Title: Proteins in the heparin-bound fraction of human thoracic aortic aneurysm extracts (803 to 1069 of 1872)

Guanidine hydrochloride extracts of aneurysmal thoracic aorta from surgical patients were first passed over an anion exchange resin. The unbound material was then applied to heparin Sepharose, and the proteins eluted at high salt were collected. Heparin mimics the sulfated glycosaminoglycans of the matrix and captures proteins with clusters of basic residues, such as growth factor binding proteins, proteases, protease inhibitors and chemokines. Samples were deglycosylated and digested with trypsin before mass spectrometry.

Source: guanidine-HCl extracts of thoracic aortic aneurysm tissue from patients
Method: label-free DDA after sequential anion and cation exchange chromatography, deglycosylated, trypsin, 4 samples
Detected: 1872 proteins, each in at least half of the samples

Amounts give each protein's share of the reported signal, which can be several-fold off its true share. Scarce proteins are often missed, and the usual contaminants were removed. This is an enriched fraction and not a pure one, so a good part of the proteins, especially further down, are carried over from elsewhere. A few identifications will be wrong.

Gene name,Accession,Protein name,Abundance (ppm),Detected in
ANXA3,P12429,Annexin A3,28,4/4
NPM1,P06748,Nucleophosmin,27,4/4
PABPC1/PABPC3,P11940,Polyadenylate-binding protein 1,27,4/4
SOST,Q9BQB4,Sclerostin,27,4/4
BDH2,Q9BUT1,Dehydrogenase/reductase SDR family member 6,27,4/4
DDAH2,O95865,Putative hydrolase DDAH2,27,4/4
PAFAH1B1,P43034,Platelet-activating factor acetylhydrolase IB subunit beta,27,4/4
ATP5F1C,P36542,"ATP synthase F(1) complex subunit gamma, mitochondrial",27,4/4
ITGA7,Q13683,Integrin alpha-7,27,4/4
PTGR1,Q14914,Prostaglandin reductase 1,26,4/4
USP5,P45974,Ubiquitin carboxyl-terminal hydrolase 5,26,4/4
COG1,Q8WTW3,Conserved oligomeric Golgi complex subunit 1,26,4/4
POGLUT3,Q7Z4H8,Protein O-glucosyltransferase 3,26,4/4
MIF,P14174,Macrophage migration inhibitory factor,26,4/4
RPL10A,P62906,Large ribosomal subunit protein uL1,26,4/4
VPS4B,O75351,Vacuolar protein sorting-associated protein 4B,26,4/4
RPL38,P63173,Large ribosomal subunit protein eL38,26,4/4
FBN1,P35555,Fibrillin-1,25,4/4
MGP,P08493,Matrix Gla protein,25,4/4
IGHV1-18,A0A0C4DH31,Immunoglobulin heavy variable 1-18,25,4/4
RAP1B/RAP1BL,P61224,Ras-related protein Rap-1b,25,4/4
NHERF2,Q15599,Na(+)/H(+) exchange regulatory cofactor NHE-RF2,25,4/4
STRAP,Q9Y3F4,Serine-threonine kinase receptor-associated protein,25,4/4
GSTM1/GSTM4,P09488,Glutathione S-transferase Mu 1,25,3/4
AP2A2,O94973,AP-2 complex subunit alpha-2,25,4/4
HMGB2,P26583,High mobility group protein B2,25,4/4
REEP5,Q00765,Receptor expression-enhancing protein 5,25,4/4
CCT5,P48643,T-complex protein 1 subunit epsilon,25,4/4
RNASE3,P12724,Eosinophil cationic protein,25,4/4
VAPB,O95292,Vesicle-associated membrane protein-associated protein B/C,25,3/4
IGHA2,P01877,Immunoglobulin heavy constant alpha 2,25,4/4
AIFM1,O95831,"Apoptosis-inducing factor 1, mitochondrial",25,4/4
PAPPA,Q13219,Pappalysin-1,25,4/4
LEFTY2/LEFTY1,O00292,Left-right determination factor 2,25,4/4
CAPZA1,P52907,F-actin-capping protein subunit alpha-1,24,4/4
VPS26A,O75436,Vacuolar protein sorting-associated protein 26A,24,4/4
PSMD4,P55036,26S proteasome non-ATPase regulatory subunit 4,24,3/4
ITGA11,Q9UKX5,Integrin alpha-11,24,4/4
RHOC,P08134,Rho-related GTP-binding protein RhoC,24,4/4
SCAF4/SCAF8,O95104,SR-related and CTD-associated factor 4,24,4/4
RPS5,P46782,Small ribosomal subunit protein uS7,24,4/4
FCGBP,Q9Y6R7,IgGFc-binding protein,24,4/4
AP2M1,Q96CW1,AP-2 complex subunit mu,24,4/4
P4HB,P07237,Protein disulfide-isomerase,24,4/4
CAVIN2,O95810,Caveolae-associated protein 2,24,4/4
G3BP1,Q13283,Ras GTPase-activating protein-binding protein 1,24,4/4
CD81,P60033,CD81 antigen,23,3/4
SYNM,O15061,Synemin,23,4/4
SERPINF2,P08697,Alpha-2-antiplasmin,23,4/4
CPPED1,Q9BRF8,Serine/threonine-protein phosphatase CPPED1,23,4/4
CAPN1,P07384,Calpain-1 catalytic subunit,23,4/4
CTTN,Q14247,Src substrate cortactin,23,4/4
CDV3,Q9UKY7,Protein CDV3 homolog,23,4/4
PIP4K2A,P48426,Phosphatidylinositol 5-phosphate 4-kinase type-2 alpha,23,4/4
TMED7,Q9Y3B3,Transmembrane emp24 domain-containing protein 7,23,4/4
PNP,P00491,Purine nucleoside phosphorylase,23,4/4
GPD1L,Q8N335,Glycerol-3-phosphate dehydrogenase 1-like protein,23,4/4
RPS3A,P61247,Small ribosomal subunit protein eS1,23,4/4
PRKACA,P17612,cAMP-dependent protein kinase catalytic subunit alpha,23,4/4
DIAPH2,O60879,Protein diaphanous homolog 2,23,4/4
GSTM2,P28161,Glutathione S-transferase Mu 2,23,4/4
FNDC1,Q4ZHG4,Fibronectin type III domain-containing protein 1,22,4/4
IGLV1-47/IGLV1-44,P01700,Immunoglobulin lambda variable 1-47,22,4/4
RPS4X/RPS4Y1,P62701,"Small ribosomal subunit protein eS4, X isoform",22,4/4
RPN1,P04843,Dolichyl-diphosphooligosaccharide--protein glycosyltransferase subunit 1,22,4/4
ADD1,P35611,Alpha-adducin,22,4/4
LMNB1,P20700,Lamin-B1,22,4/4
SPECC1,Q5M775,Cytospin-B,22,4/4
SPTA1,P02549,"Spectrin alpha chain, erythrocytic 1",22,4/4
SNX5,Q9Y5X3,Sorting nexin-5,22,4/4
TXNL1,O43396,Thioredoxin-like protein 1,22,4/4
ABCA13,Q86UQ4,ATP-binding cassette sub-family A member 13,22,4/4
HADH,Q16836,"Hydroxyacyl-coenzyme A dehydrogenase, mitochondrial",22,4/4
ACP1,P24666,Low molecular weight phosphotyrosine protein phosphatase,21,4/4
TXNDC5,Q8NBS9,Thioredoxin domain-containing protein 5,21,4/4
RAI14,Q9P0K7,Ankycorbin,21,4/4
TMA7/TMA7B,Q9Y2S6,Translation machinery-associated protein 7,21,4/4
AKR1C2,P52895,Aldo-keto reductase family 1 member C2,21,4/4
KTN1,Q86UP2,Kinectin,21,4/4
RPS2,P15880,Small ribosomal subunit protein uS5,21,4/4
PRDX3,P30048,"Thioredoxin-dependent peroxide reductase, mitochondrial",21,4/4
SFPQ,P23246,"Splicing factor, proline- and glutamine-rich",21,4/4
S100A6,P06703,Protein S100-A6,21,4/4
MGST3,O14880,"Glutathione S-transferase 3, mitochondrial",21,4/4
NNMT,P40261,Nicotinamide N-methyltransferase,21,4/4
LRRC17,Q8N6Y2,Leucine-rich repeat-containing protein 17,21,4/4
RPS14,P62263,Small ribosomal subunit protein uS11,20,4/4
SSC5D,A1L4H1,Soluble scavenger receptor cysteine-rich domain-containing protein SSC5D,20,4/4
SPATA7,Q9P0W8,Spermatogenesis-associated protein 7,20,4/4
HPRT1,P00492,Hypoxanthine-guanine phosphoribosyltransferase,20,4/4
CNTN1,Q12860,Contactin-1,20,4/4
MECP2,P51608,Methyl-CpG-binding protein 2,20,3/4
IGLV3-21,P80748,Immunoglobulin lambda variable 3-21,20,4/4
KPNB1,Q14974,Importin subunit beta-1,20,4/4
SNRPB/SNRPN,P14678,Small nuclear ribonucleoprotein-associated proteins B and B',20,4/4
ALDH7A1,P49419,Alpha-aminoadipic semialdehyde dehydrogenase,20,4/4
FHL5,Q5TD97,Four and a half LIM domains protein 5,20,4/4
GTF2I,P78347,General transcription factor II-I,20,4/4
SUB1,P53999,Activated RNA polymerase II transcriptional coactivator p15,20,4/4
PF4/PF4V1,P02776,Platelet factor 4,19,4/4
DYNC1I2,Q13409,Cytoplasmic dynein 1 intermediate chain 2,19,4/4
ERLIN2,O94905,Erlin-2,19,4/4
CTSF,Q9UBX1,Cathepsin F,19,4/4
LAMA4,Q16363,Laminin subunit alpha-4,19,4/4
PIK3R1,P27986,Phosphatidylinositol 3-kinase regulatory subunit alpha,19,4/4
GLO1,Q04760,Lactoylglutathione lyase,19,4/4
RPL14,P50914,Large ribosomal subunit protein eL14,19,4/4
PGM2,Q96G03,Phosphopentomutase,19,4/4
PSMA3,P25788,Proteasome subunit alpha type-3,19,4/4
AKR7A2,O43488,Aflatoxin B1 aldehyde reductase member 2,19,4/4
NUB1,Q9Y5A7,NEDD8 ultimate buster 1,19,4/4
CHMP2B/CORO2A,Q9UQN3,Charged multivesicular body protein 2b,19,4/4
F12,P00748,Coagulation factor XII,19,4/4
SLC25A1,P53007,"Tricarboxylate transport protein, mitochondrial",19,4/4
UCHL1,P09936,Ubiquitin carboxyl-terminal hydrolase isozyme L1,19,4/4
IGHV3-43D/IGHV3-9,P0DP04,Immunoglobulin heavy variable 3-43D,19,4/4
DNAJC9,Q8WXX5,DnaJ homolog subfamily C member 9,18,3/4
ITSN1,Q15811,Intersectin-1,18,4/4
RPS11,P62280,Small ribosomal subunit protein uS17,18,4/4
HDGF,P51858,Hepatoma-derived growth factor,18,3/4
PSMB3,P49720,Proteasome subunit beta type-3,18,4/4
EHD1,Q9H4M9,EH domain-containing protein 1,18,4/4
GNAS,Q5JWF2,Guanine nucleotide-binding protein G(s) subunit alpha isoforms XLas,18,4/4
GPX1,P07203,Glutathione peroxidase 1,18,4/4
ADD3,Q9UEY8,Gamma-adducin,18,4/4
C1QTNF5,Q9BXJ0,Complement C1q tumor necrosis factor-related protein 5,18,4/4
AQP1,P29972,Aquaporin-1,18,4/4
TUBB6,Q9BUF5,Tubulin beta-6 chain,18,4/4
NIPBL,Q6KC79,Nipped-B-like protein,18,4/4
DARS1,P14868,"Aspartate--tRNA ligase, cytoplasmic",18,4/4
SQOR,Q9Y6N5,"Sulfide:quinone oxidoreductase, mitochondrial",18,4/4
DYNC1LI2,O43237,Cytoplasmic dynein 1 light intermediate chain 2,18,4/4
ANGPTL4,Q9BY76,Angiopoietin-related protein 4,18,4/4
MNDA,P41218,Myeloid cell nuclear differentiation antigen,18,4/4
TJP1,Q07157,Tight junction protein 1,17,3/4
AIDA,Q96BJ3,"Axin interactor, dorsalization-associated protein",17,4/4
S100A13,Q99584,Protein S100-A13,17,4/4
HLA-DRA,P01903,"HLA class II histocompatibility antigen, DR alpha chain",17,4/4
EIF4E,P06730,Eukaryotic translation initiation factor 4E,17,4/4
WASL,O00401,Actin nucleation-promoting factor WASL,17,4/4
APPL1,Q9UKG1,DCC-interacting protein 13-alpha,17,4/4
ALCAM,Q13740,CD166 antigen,17,4/4
PHB1,P35232,Prohibitin 1,17,4/4
ATIC,P31939,Bifunctional purine biosynthesis protein ATIC,17,4/4
DNAJB11,Q9UBS4,DnaJ homolog subfamily B member 11,17,4/4
ITM2B,Q9Y287,Integral membrane protein 2B,17,4/4
UNC45A,Q9H3U1,Protein unc-45 homolog A,17,4/4
RPL10,P27635,Large ribosomal subunit protein uL16,17,4/4
ETFA,P13804,"Electron transfer flavoprotein subunit alpha, mitochondrial",16,4/4
LTBP3,Q9NS15,Latent-transforming growth factor beta-binding protein 3,16,4/4
ACADVL,P49748,"Very long-chain specific acyl-CoA dehydrogenase, mitochondrial",16,4/4
SRPX2,O60687,Sushi repeat-containing protein SRPX2,16,4/4
MACROH2A1,O75367,Core histone macro-H2A.1,16,4/4
CXCL12,P48061,Stromal cell-derived factor 1,16,4/4
NONO,Q15233,Non-POU domain-containing octamer-binding protein,16,4/4
NUMA1,Q14980,Nuclear mitotic apparatus protein 1,16,4/4
LRRFIP1,Q32MZ4,Leucine-rich repeat flightless-interacting protein 1,16,4/4
FKBP2,P26885,Peptidyl-prolyl cis-trans isomerase FKBP2,16,4/4
PSMA1,P25786,Proteasome subunit alpha type-1,16,4/4
PRKAR1A,P10644,cAMP-dependent protein kinase type I-alpha regulatory subunit,16,4/4
FSTL1,Q12841,Follistatin-related protein 1,16,4/4
AK3,Q9UIJ7,"GTP:AMP phosphotransferase AK3, mitochondrial",16,3/4
ARF6,P62330,ADP-ribosylation factor 6,16,4/4
RO60,P10155,RNA-binding protein RO60,16,4/4
SMS,P52788,Spermine synthase,16,4/4
XPO1,O14980,Exportin-1,16,4/4
ROBO1,Q9Y6N7,Roundabout homolog 1,16,4/4
MT1X/MT2A/MT1G/…,P80297,Metallothionein-1X,16,4/4
GLUD1/GLUD2,P00367,"Glutamate dehydrogenase 1, mitochondrial",16,4/4
UPF3B,Q9BZI7,Regulator of nonsense transcripts 3B,16,4/4
NSF,P46459,Vesicle-fusing ATPase,16,4/4
UBE2D3/UBE2D2,P61077,Ubiquitin-conjugating enzyme E2 D3,16,4/4
CAB39,Q9Y376,Calcium-binding protein 39,16,4/4
ILF2,Q12905,Interleukin enhancer-binding factor 2,16,4/4
GOT2,P00505,"Aspartate aminotransferase, mitochondrial",16,4/4
ESYT2,A0FGR8,Extended synaptotagmin-2,16,4/4
SERPINA6,P08185,Corticosteroid-binding globulin,16,4/4
PGD,P52209,"6-phosphogluconate dehydrogenase, decarboxylating",15,4/4
ADIPOQ,Q15848,Adiponectin,15,4/4
PDHB,P11177,"Pyruvate dehydrogenase E1 component subunit beta, mitochondrial",15,4/4
GPNMB,Q14956,Transmembrane glycoprotein NMB,15,4/4
STOM,P27105,Stomatin,15,4/4
COL8A2,P25067,Collagen alpha-2(VIII) chain,15,4/4
CTSG,P08311,Cathepsin G,15,4/4
DDX1,Q92499,ATP-dependent RNA helicase DDX1,15,4/4
EML2,O95834,Echinoderm microtubule-associated protein-like 2,15,4/4
FKBP5,Q13451,Peptidyl-prolyl cis-trans isomerase FKBP5,15,4/4
PSMB2,P49721,Proteasome subunit beta type-2,15,4/4
NUTF2,P61970,Nuclear transport factor 2,15,4/4
RPSA/RPSA2,P08865,Small ribosomal subunit protein uS2,15,4/4
CHST14,Q8NCH0,Carbohydrate sulfotransferase 14,15,4/4
TPR,P12270,Nucleoprotein TPR,15,4/4
ADSS1,Q8N142,Adenylosuccinate synthetase isozyme 1,15,4/4
SVEP1,Q4LDE5,"Sushi, von Willebrand factor type A, EGF and pentraxin domain-containing protein 1",15,4/4
GNPDA1,P46926,Glucosamine-6-phosphate deaminase 1,15,4/4
IGFBPL1,Q8WX77,Insulin-like growth factor-binding protein-like 1,15,4/4
NUMBL,Q9Y6R0,Numb-like protein,15,3/4
GLOD4,Q9HC38,Glyoxalase domain-containing protein 4,15,4/4
PTPRD,P23468,Receptor-type tyrosine-protein phosphatase delta,15,3/4
CD55,P08174,Complement decay-accelerating factor,15,3/4
PSMA5,P28066,Proteasome subunit alpha type-5,14,4/4
CAMK2G,Q13555,Calcium/calmodulin-dependent protein kinase type II subunit gamma,14,4/4
DDB1,Q16531,DNA damage-binding protein 1,14,4/4
PPP2CB/PPP2CA,P62714,Serine/threonine-protein phosphatase 2A catalytic subunit beta isoform,14,4/4
SF3A3,Q12874,Splicing factor 3A subunit 3,14,4/4
TFPI,P10646,Tissue factor pathway inhibitor,14,4/4
EIF6,P56537,Eukaryotic translation initiation factor 6,14,3/4
ITGB5,P18084,Integrin beta-5,14,4/4
G3BP2,Q9UN86,Ras GTPase-activating protein-binding protein 2,14,4/4
APOOL,Q6UXV4,MICOS complex subunit MIC27,14,4/4
AHSG,P02765,Alpha-2-HS-glycoprotein,14,4/4
SEC13,P55735,Protein SEC13 homolog,14,4/4
PCMT1,P22061,Protein-L-isoaspartate(D-aspartate) O-methyltransferase,14,4/4
RTN1,Q16799,Reticulon-1,14,4/4
PIN1,Q13526,Peptidyl-prolyl cis-trans isomerase NIMA-interacting 1,14,4/4
PRG4,Q92954,Proteoglycan 4,14,4/4
DDOST,P39656,Dolichyl-diphosphooligosaccharide--protein glycosyltransferase 48 kDa subunit,14,4/4
TRRAP,Q9Y4A5,Transformation/transcription domain-associated protein,14,4/4
ATP1B3,P54709,Sodium/potassium-transporting ATPase subunit beta-3,14,4/4
COL3A1,P02461,Collagen alpha-1(III) chain,14,4/4
AP2S1,P53680,AP-2 complex subunit sigma,14,4/4
NFKB1,P19838,Nuclear factor NF-kappa-B p105 subunit,14,4/4
PSMD3,O43242,26S proteasome non-ATPase regulatory subunit 3,14,4/4
RTCB,Q9Y3I0,RNA-splicing ligase RtcB homolog,14,4/4
KLC1,Q07866,Kinesin light chain 1,14,4/4
DDX19A/DDX19B,Q9NUU7,ATP-dependent RNA helicase DDX19A,14,4/4
PEPD,P12955,Xaa-Pro dipeptidase,13,4/4
DNAJC17,Q9NVM6,DnaJ homolog subfamily C member 17,13,3/4
FABP4,P15090,"Fatty acid-binding protein, adipocyte",13,4/4
PSMC6,P62333,26S proteasome regulatory subunit 10B,13,4/4
NANS,Q9NR45,N-acetylneuraminate-9-phosphate synthase,13,4/4
NDUFV2,P19404,"NADH dehydrogenase [ubiquinone] flavoprotein 2, mitochondrial",13,4/4
RPL21,P46778,Large ribosomal subunit protein eL21,13,4/4
COL5A1,P20908,Collagen alpha-1(V) chain,13,4/4
SNRPA1,P09661,U2 small nuclear ribonucleoprotein A',13,3/4
SPR,P35270,Sepiapterin reductase,13,4/4
RPL5,P46777,Large ribosomal subunit protein uL18,13,4/4
H2BC3/H2BC21/H2BC17/…,P33778,Histone H2B type 1-B,13,4/4
GRN,P28799,Progranulin,13,4/4
RNASE2,P10153,Non-secretory ribonuclease,13,3/4
ARPC5,O15511,Actin-related protein 2/3 complex subunit 5,13,4/4
BAG3,O95817,BAG family molecular chaperone regulator 3,13,4/4
PSMB4,P28070,Proteasome subunit beta type-4,13,4/4
ADAMTSL4,Q6UY14,ADAMTS-like protein 4,13,4/4
PDIA6,Q15084,Protein disulfide-isomerase A6,13,4/4
IGHV3-49,A0A0A0MS15,Immunoglobulin heavy variable 3-49,13,4/4
SWAP70,Q9UH65,Switch-associated protein 70,13,4/4
CD44,P16070,CD44 antigen,13,4/4
RPRD1B,Q9NQG5,Regulation of nuclear pre-mRNA domain-containing protein 1B,13,4/4
PTGIS,Q16647,Prostacyclin synthase,13,4/4
RBM3,P98179,RNA-binding protein 3,13,4/4
RPS27L,Q71UM5,Ribosomal protein eS27-like,13,4/4
PTN,P21246,Pleiotrophin,13,2/4
TCEAL6/TCEAL3/TCEAL5,Q6IPX3,Transcription elongation factor A protein-like 6,13,2/4
RTCA,O00442,RNA 3'-terminal phosphate cyclase,13,4/4
EPDR1,Q9UM22,Mammalian ependymin-related protein 1,13,4/4
VAT1L,Q9HCJ6,Synaptic vesicle membrane protein VAT-1 homolog-like,13,4/4
PDCD2L,Q9BRP1,Programmed cell death protein 2-like,13,4/4
EIF3B,P55884,Eukaryotic translation initiation factor 3 subunit B,13,4/4
LAMP2,P13473,Lysosome-associated membrane glycoprotein 2,12,4/4
QDPR,P09417,Dihydropteridine reductase,12,4/4
RPL7A,P62424,Large ribosomal subunit protein eL8,12,4/4
OSBPL9,Q96SU4,Oxysterol-binding protein-related protein 9,12,4/4
RAP2C,Q9Y3L5,Ras-related protein Rap-2c,12,4/4
RPL18A,Q02543,Large ribosomal subunit protein eL20,12,4/4
EPB41,P11171,Protein 4.1,12,4/4
APOC1,P02654,Apolipoprotein C-I,12,4/4